Title: SM 36:2;O3

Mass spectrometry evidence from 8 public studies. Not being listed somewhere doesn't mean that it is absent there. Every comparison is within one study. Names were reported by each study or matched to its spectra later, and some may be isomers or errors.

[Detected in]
* liver (Mus musculus): 2 studies
* basal ganglia (Mus musculus): 2 studies
* cerebellum (Mus musculus): 2 studies
* cerebral cortex (Mus musculus): 2 studies
* hippocampus (Mus musculus): 2 studies
* hypothalamus (Mus musculus): 2 studies
* medulla (Mus musculus): 2 studies
* midbrain (Mus musculus): 2 studies
* olfactory bulb (Mus musculus): 2 studies
* pons (Mus musculus): 2 studies
* thalamus (Mus musculus): 2 studies
* aortic valve (Homo sapiens): 1 study
* MIA PaCa-2 cells (Homo sapiens): 1 study
* blood (Homo sapiens): 1 study
* brain (Mus musculus): 1 study
* skeletal muscle (Mus musculus): 1 study
* blood plasma (Mus musculus): 1 study
* lung (Mus musculus): 1 study

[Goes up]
* tricuspid aortic valve tissue from female patients with fibro-calcific aortic valve disease; fibrotic vs mildly diseased section: 2.2-fold (n=6)
* tricuspid aortic valve tissue from female patients with fibro-calcific aortic valve disease; calcific vs mildly diseased section: 2.2-fold (n=6)
* liver of 8-10 week old male C57BL/6J mice; Fads2 knockout vs wild type: 1.8-fold (n=3)